**SUZ12 (Polycomb protein SUZ12) in Homo sapiens (entries 1 to 239 of 478)**

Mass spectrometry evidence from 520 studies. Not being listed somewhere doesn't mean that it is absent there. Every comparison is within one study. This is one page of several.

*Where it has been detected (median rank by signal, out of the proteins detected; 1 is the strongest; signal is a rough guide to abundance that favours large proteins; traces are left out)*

  Merkel cell carcinoma xenograft tumor (Homo sapiens with Mus musculus)	#1200 of 11000 (1 study)
  MO3.13 cells	#570 of 1700 (2 studies, 400 to 740)
  Flp-In T-REx 293 cells	#1400 of 8300 (1 study)
  CD4+ CAR-T cells	#1100 of 5100 (1 study)
  RC-K8 cells	#1500 of 7800 (1 study)
  D283 Med cells	#1700 of 9600 (1 study)
  SK-MEL-28 cells	#1900 of 11000 (1 study)
  1321N1 cells	#1900 of 11000 (1 study)
  lymphoma cell lines	#1800 of 9100 (1 study)
  NALM-6 cells	#1800 of 8100 (1 study)
  Burkitt lymphoma tumor	#1400 of 4900 (1 study)
  HL-60 cells	#1700 of 5700 (3 studies, 1300 to 2400)
  MOLT-4 cells	#1700 of 5600 (2 studies, 1500 to 1900)
  KBM-7 cells	#2000 of 7500 (1 study)
  OCI-Ly1 cells	#2000 of 7900 (1 study)
  TEX cells	#1900 of 6800 (1 study)
  fibroblasts (Homo sapiens with Human betaherpesvirus 5)	#1900 of 6900 (1 study)
  SEM cells	#2100 of 8100 (1 study)
  P12-ICHIKAWA cells	#1400 of 3300 (1 study)
  HFFF-TERT fibroblasts (Homo sapiens with human cytomegalovirus)	#1800 of 5800 (1 study)
  RKO cells	#1800 of 5600 (8 studies, middle half 1700 to 2200)
  T-ALL cells	#2100 of 7500 (1 study)
  PEER cells	#1500 of 3400 (1 study)
  HLE-B3 cells	#1800 of 4600 (1 study)
  JJN-3 cells	#2400 of 8400 (1 study)
  T2 cells	#1800 of 4700 (1 study)
  HMC3 cells	#2300 of 8100 (2 studies, 1900 to 2800)
  CD8+ CAR-T cells	#2100 of 6400 (1 study)
  NB4 cells	#2000 of 6000 (1 study)
  cervical squamous cell carcinoma cells	#2100 of 6300 (1 study)
  MOLT-16 cells	#1500 of 3400 (1 study)
  RS4;11 cells	#2000 of 5800 (1 study)
  A549 cells (Homo sapiens with Human adenovirus C serotype 5)	#2000 of 5600 (1 study)
  SUP-T1 cells	#1500 of 3100 (1 study)
  KARPAS-45 cells	#1600 of 3400 (1 study)
  iPSC-derived neurons	#2200 of 6300 (2 studies, 1400 to 2900)
  CCRF-CEM cells	#1700 of 3600 (1 study)
  cancer cell lines	#2300 of 6900 (2 studies, 1200 to 3400)
  renal proximal tubular epithelial cells (Homo sapiens with BK polyomavirus)	#2400 of 7500 (1 study)
  Jurkat cells	#2200 of 6500 (15 studies, middle half 1900 to 2700)
  MEL202 R625G-DEG cells	#2500 of 7900 (1 study)
  A549 cells (Homo sapiens with Simian adenovirus Y25 with Severe acute respiratory syndrome coronavirus 2)	#2200 of 6400 (1 study)
  medulloblastoma	#2500 of 8200 (1 study)
  hESC-derived organoids	#2400 of 7200 (1 study)
  293T cells	#2500 of 7600 (1 study)
  293T cells (Homo sapiens with Severe acute respiratory syndrome coronavirus 2)	#2500 of 7600 (1 study)
  medulloblastoma tumor	#2600 of 8300 (1 study)
  KMS-34 cells	#1900 of 4700 (1 study)
  CHP-212 cells	#1200 of 1900 (1 study)
  Huh7 cells (Homo sapiens with Severe acute respiratory syndrome coronavirus 2)	#2500 of 7600 (1 study)
  urothelial cells (Homo sapiens with BK polyomavirus)	#2500 of 7500 (1 study)
  glioma stem cells	#2400 of 7000 (3 studies, 1700 to 3800)
  vertebra bone marrow	#2200 of 5400 (1 study)
  OVCAR-8 cells	#2400 of 6600 (1 study)
  LNCaP AI cells	#2400 of 6700 (1 study)
  SK-N-BE(2) cells	#2200 of 5600 (1 study)
  THP-1 cells (Homo sapiens with Semliki Forest virus)	#2100 of 4900 (1 study)
  HEK293T cells	#2400 of 6300 (28 studies, middle half 2000 to 3100)
  urothelial cells	#2600 of 7500 (1 study)
  THP-1 cells	#2300 of 5900 (13 studies, middle half 2000 to 2600)
  renal proximal tubular epithelial cells	#2600 of 7500 (1 study)
  NCI-H929 cells	#2800 of 8500 (1 study)
  ovarian clear cell carcinoma cells	#2400 of 6100 (1 study)
  Ishikawa cells	#2500 of 6800 (1 study)
  THP-1 macrophages (Homo sapiens with Vaccinia virus)	#2600 of 7200 (1 study)
  PLB-985 cells	#2300 of 5900 (1 study)
  cultured cancer cells	#2800 of 8300 (1 study)
  luminal progenitor cells	#2300 of 5800 (1 study)
  HT-29 cells	#2600 of 7100 (6 studies, 1800 to 4000)
  HSB-2 cells	#1800 of 3300 (1 study)
  SCaBER cells	#2300 of 5400 (1 study)
  RD cells (Homo sapiens with Enterovirus A71)	#1600 of 2600 (1 study)
  iPSC-derived cardiac cells	#2600 of 6800 (1 study)
  K562 cells	#2500 of 6200 (19 studies, middle half 1600 to 2900)
  LP-1 cells	#2800 of 8100 (1 study)
  LS180 cells	#3300 of 11000 (1 study)
  HCCLM3 cells	#2400 of 5800 (1 study)
  trophectoderm-like cells	#2900 of 8600 (1 study)
  ALL-SIL cells	#1800 of 3300 (1 study)
  HAP1 cells	#2600 of 7100 (11 studies, middle half 2300 to 3000)
  COR-L24 cells	#2900 of 8500 (1 study)
  Ramos cells	#2100 of 4500 (3 studies, 2000 to 2300)
  CD4+ T cells	#2800 of 7700 (2 studies, 1200 to 4400)
  Hep3B2.1-7 cells	#2600 of 6600 (1 study)
  HPB-ALL cells	#1800 of 3200 (1 study)
  SNU-423 cells	#2600 of 6600 (1 study)
  glioblastoma stem cells	#1800 of 2900 (2 studies, 1600 to 1900)
  induced pluripotent stem cells	#2800 of 7700 (15 studies, middle half 2400 to 3700)
  embryoid bodies	#2800 of 7200 (1 study)
  MEG-01 cells	#2800 of 7300 (2 studies, 980 to 4600)
  ML-2 cells	#2500 of 5800 (1 study)
  HaCaT cells (Homo sapiens with Human alphaherpesvirus 1)	#2500 of 5800 (1 study)
  TIG-3 cells	#2700 of 6700 (1 study)
  SK-N-BE(2) cells (Homo sapiens with Human alphaherpesvirus 3)	#2500 of 5600 (1 study)
  SeAx cells	#2000 of 3500 (1 study)
  OCI-AML3 cells	#2400 of 5200 (2 studies, 2100 to 2700)
  SD-1 cells	#2500 of 5700 (1 study)
  UT-7 cells	#2500 of 5900 (1 study)
  T-REx-293 cells	#2800 of 7100 (2 studies, 2700 to 2900)
  LM2 cells	#2900 of 7400 (1 study)
  acute myeloid leukemia cells	#2200 of 4300 (1 study)
  SIG-M5 cells	#2600 of 5800 (1 study)
  HUVEC-CS cells	#2600 of 5900 (1 study)
  Huh7 cells	#2900 of 7600 (7 studies, 2500 to 4600)
  MV4-11 cells	#2800 of 6700 (5 studies, 2200 to 4800)
  Caco-2 cells (Homo sapiens with Severe acute respiratory syndrome coronavirus 2)	#2900 of 7400 (1 study)
  peripheral blood AML blasts	#2500 of 5500 (1 study)
  Mono-Mac-6 cells	#2600 of 6000 (1 study)
  PNT1A cells	#2500 of 5300 (1 study)
  SNU-C5 cells (Homo sapiens with Escherichia coli)	#3200 of 9100 (1 study)
  MDA-MB-231 cells	#2600 of 5800 (18 studies, middle half 2200 to 3400)
  MM6 cells	#2600 of 5900 (1 study)
  VL-17A cells	#2700 of 6100 (1 study)
  Calu-3 cells	#2900 of 7400 (2 studies, 2500 to 3400)
  iPSC-derived cardiomyocytes	#3200 of 8600 (2 studies, 2400 to 4000)
  CD34+ hematopoietic stem/progenitor cells	#2900 of 7000 (1 study)
  neural stem cells	#3100 of 8400 (2 studies, 2600 to 3700)
  U1 cells (Homo sapiens with Human immunodeficiency virus 1)	#2800 of 6400 (1 study)
  EGI-1 cells	#2600 of 5800 (1 study)
  Expi293F cells	#2000 of 3400 (1 study)
  NCI-H292 cells	#2700 of 6000 (1 study)
  HEK293 cells	#2900 of 7000 (34 studies, middle half 2400 to 3200)
  SET-2 cells	#2700 of 5900 (1 study)
  SKM-1 cells	#2700 of 6000 (1 study)
  embryonic stem cells	#2900 of 6900 (5 studies, 2000 to 4800)
  Hs 578T cells	#2600 of 5500 (1 study)
  GAMG cells	#2900 of 7000 (2 studies, 2700 to 3200)
  EOL-1 cells	#2700 of 5900 (1 study)
  HEL92.1.7 cells	#2700 of 5800 (1 study)
  ERα-CALUX cells	#2400 of 4700 (1 study)
  BT-549 cells	#2800 of 6100 (2 studies, 2600 to 2900)
  22Rv1 cells	#2800 of 6300 (4 studies, 2000 to 4400)
  GP2d cells	#2800 of 6200 (1 study)
  melanoma cells	#3000 of 7400 (1 study)
  MFM223 and MDA-MB-231 cells	#2900 of 6900 (1 study)
  RD cells	#3100 of 7700 (2 studies, 2600 to 3700)
  Flp-In 293 cells	#3100 of 7700 (1 study)
  SNU-C5 cells	#3200 of 8000 (1 study)
  MDA-MB-468 cells	#3200 of 8200 (2 studies, 3200 to 3300)
  UM-UC-3 cells	#2600 of 5200 (1 study)
  SK-MEL-239 cells	#2500 of 4700 (1 study)
  1BR3-hTERT cells	#3100 of 7400 (1 study)
  U937 cells	#2800 of 5800 (5 studies, 2600 to 3200)
  MAST109 cells	#3400 of 8700 (1 study)
  A375 cells	#2900 of 6200 (9 studies, middle half 2200 to 2900)
  AML cells	#2800 of 5800 (2 studies, 2300 to 3300)
  HT-1080 cells	#3400 of 8500 (2 studies, 3100 to 3700)
  Ewing sarcoma cells	#3100 of 7300 (1 study)
  Mast97 cells	#3400 of 8700 (1 study)
  MD55A3 cells	#3200 of 7700 (1 study)
  Kasumi-1 cells	#2400 of 4200 (3 studies, 710 to 2600)
  OCI-AML5 cells	#2800 of 5900 (1 study)
  OV231 cells	#3100 of 7200 (1 study)
  AML blasts	#2800 of 5800 (2 studies, 2100 to 3400)
  KM12 cells	#3000 of 6700 (1 study)
  U251 cells	#3000 of 6600 (2 studies, 2800 to 3200)
  MIA PaCa-2 cells	#2900 of 6100 (7 studies, 2300 to 3900)
  OPM-2 cells	#3300 of 8100 (1 study)
  KCNR cells	#3400 of 8700 (1 study)
  DLD-1 cells	#3000 of 6600 (5 studies, 1700 to 4100)
  HCT116 cells	#2900 of 6100 (22 studies, middle half 2000 to 3500)
  THP-1 macrophages	#2900 of 6300 (2 studies, 2700 to 3200)
  ME-1 cells	#2800 of 5800 (1 study)
  double-positive cells	#2800 of 5800 (1 study)
  Huh7 cells (Homo sapiens with MERS coronavirus)	#3100 of 6900 (1 study)
  KG-1 cells	#2900 of 6000 (1 study)
  PL-21 cells	#2800 of 5700 (1 study)
  neurons	#2800 of 5800 (1 study)
  Caco-2 cells	#3200 of 7100 (2 studies, 2900 to 3500)
  peripheral blood leukemia cells	#2800 of 5500 (1 study)
  SU.86.86 cells	#3400 of 7900 (1 study)
  MM.1S cells	#3100 of 6800 (5 studies, 2500 to 3900)
  JeKo-1 cells	#2800 of 5500 (1 study)
  CHME3 cells	#2300 of 3800 (1 study)
  pelvis bone marrow	#2800 of 5500 (1 study)
  Huh7 cells (Homo sapiens with SARS coronavirus)	#3100 of 6500 (1 study)
  SaOS-2 cells	#3200 of 7000 (1 study)
  SH-SY5Y cells	#3300 of 7500 (11 studies, middle half 3200 to 4000)
  prostate cancer cells	#3500 of 8400 (2 studies, 2800 to 4200)
  MOLM-13 cells	#3300 of 7600 (2 studies, 2800 to 3900)
  AsPC-1 cells	#3200 of 6700 (1 study)
  MDA-MB-231-LM2 cells	#2900 of 5600 (1 study)
  VCaP cells	#3300 of 7100 (1 study)
  KM12L4a cells	#2900 of 5600 (1 study)
  HaCaT cells	#3600 of 8400 (3 studies, 2600 to 4800)
  NCI-H660 cells	#3800 of 9500 (1 study)
  colon cancer cells	#3100 of 6100 (1 study)
  SUM159PT cells	#3000 of 6000 (4 studies, 1600 to 3300)
  HEK293 Flp-In cells	#3600 of 8400 (1 study)
  stem cell-derived cerebral organoids	#3000 of 5600 (1 study)
  OCI-AML2 cells	#2900 of 5200 (2 studies)
  activated CD4+ T cells	#2300 of 3400 (1 study)
  HFFF-TERT fibroblasts (Homo sapiens with Human betaherpesvirus 5)	#3300 of 7000 (2 studies, 2800 to 3800)
  A549-ACE2 cells	#3000 of 5700 (3 studies, 2400 to 3800)
  pancreatic cancer cells	#3200 of 6300 (3 studies, 2200 to 3200)
  NB1 cells	#3700 of 8300 (2 studies, 3000 to 4300)
  A549 cells	#3500 of 7300 (17 studies, middle half 2800 to 3900)
  K029A cells	#3300 of 6600 (1 study)
  A549-ACE2 cells (Homo sapiens with Severe acute respiratory syndrome coronavirus 2)	#3100 of 5700 (3 studies, 2800 to 3900)
  U2OS cells	#3400 of 7000 (10 studies, middle half 3200 to 3700)
  NCI-H1568 cells	#3400 of 7200 (1 study)
  SK-OV-3 cells	#2800 of 4800 (1 study)
  Calu-3 cells (Homo sapiens with Severe acute respiratory syndrome coronavirus 2)	#3500 of 7400 (3 studies, 2800 to 3600)
  RH36 cells	#2700 of 4300 (1 study)
  HepG2 cells	#3600 of 7800 (12 studies, middle half 3400 to 4500)
  HFFF2 cells (Homo sapiens with Human betaherpesvirus 5)	#3400 of 6800 (1 study)
  U-87 MG cells	#3700 of 7900 (2 studies, 3200 to 4200)
  fibroblasts	#3600 of 7300 (3 studies, 2800 to 4700)
  A2780 cells	#3600 of 7600 (2 studies, 3600 to 3700)
  T47D cells	#3100 of 5600 (3 studies, 2600 to 3400)
  neural progenitor cells	#3600 of 7300 (3 studies, 2900 to 4500)
  MNT-1 cells	#3200 of 5800 (2 studies, 2200 to 4200)
  HSMM-C3 cells	#2700 of 4100 (1 study)
  DAOY cells	#3500 of 7000 (1 study)
  LS174T cells	#2900 of 4700 (2 studies, 2400 to 3400)
  MCF10A cells	#3600 of 7400 (3 studies, 3500 to 4400)
  HCT-15 cells	#3100 of 5400 (1 study)
  NCI-H1975 cells	#3800 of 7900 (1 study)
  OE33 cells	#3200 of 5500 (1 study)
  SW480 cells	#3600 of 6900 (7 studies, 2000 to 4400)
  A375R cells	#3300 of 5600 (1 study)
  KG-1a cells	#3300 of 6000 (1 study)
  IMR-90 cells	#3800 of 7500 (1 study)
  iPSC-derived neural cells	#4000 of 8300 (1 study)
  AC16 cells (Homo sapiens with Severe acute respiratory syndrome coronavirus 2)	#2900 of 4400 (1 study)
  naive pluripotent stem cells	#2900 of 4300 (1 study)
  BE(2)-C cells	#3800 of 7400 (1 study)
  H460 cells	#3600 of 6500 (1 study)
  N/TERT-1 keratinocytes	#3700 of 6900 (1 study)
  QBI-293 cells	#3800 of 7000 (1 study)
  TT cells	#4100 of 8100 (1 study)
  colorectal cancer organoids	#3600 of 6300 (2 studies, 3400 to 3800)
  RPMI-8226 cells	#3600 of 6200 (2 studies, 3200 to 4000)
  mobilized peripheral blood CD34+ cells	#4200 of 8300 (1 study)
  gastric cancer cell lines	#4000 of 7500 (1 study)
  SK-MEL-147 cells	#4100 of 8000 (1 study)
  BLM cells	#4000 of 7700 (1 study)
  HMy2.C1R cells	#4000 of 7700 (1 study)
  testis	#3500 of 5700 (1 study)